== Sulfotransferase (SULT4A1), Sus scrofa ==

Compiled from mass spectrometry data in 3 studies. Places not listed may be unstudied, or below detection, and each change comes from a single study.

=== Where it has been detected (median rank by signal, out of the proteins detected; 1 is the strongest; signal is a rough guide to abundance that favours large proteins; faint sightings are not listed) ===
* caudate nucleus [no. 1900 of 5100 (1 study)]
* cerebral cortex [no. 1900 of 4600 (1 study)]
* pituitary gland [no. 3800 of 6400 (1 study)]
* pancreatic ductal organoids [no. 5600 of 8300 (1 study)]